Title: Escherichia coli fabY Probable acyltransferase FabY

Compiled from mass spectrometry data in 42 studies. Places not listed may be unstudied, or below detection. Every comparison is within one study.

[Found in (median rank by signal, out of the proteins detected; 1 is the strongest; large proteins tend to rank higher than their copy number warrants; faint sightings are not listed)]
• cultured cells (Escherichia coli with Escherichia phage hildybeyeler); #990 of 2400 (1 study)
• biofilm; #990 of 2100 (2 studies, 920 to 1100)
• adhered cells; #720 of 1000 (1 study)
• cultured cells (Escherichia coli with Escherichia virus T7); #1200 of 2700 (1 study)
• cultured cells; #1000 of 1900 (35 studies, middle half 880 to 1100)

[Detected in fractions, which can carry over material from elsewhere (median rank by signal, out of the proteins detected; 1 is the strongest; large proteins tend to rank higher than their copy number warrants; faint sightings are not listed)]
• cultured cells, protein aggregates; #210 of 2400 (1 study)

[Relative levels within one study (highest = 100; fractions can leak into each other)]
• fractions of cultured cells: membrane vesicles 100, membrane vesicles, gradient fraction 8 97, membrane vesicles, gradient fraction 10 89, membrane vesicles, gradient fraction 11 85, down to membrane vesicles, gradient fraction 4 47

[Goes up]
• Escherichia coli K-12 MG1655 cells grown in Gutnick minimal medium and nitrogen-starved for 24 h | hfq deletion vs wild type | 1.8× (n=3)

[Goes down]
• Escherichia coli BW25113 cells grown in M9 minimal medium | glucose plus casamino acids vs glucose only, wild type | 1.5× (n=3)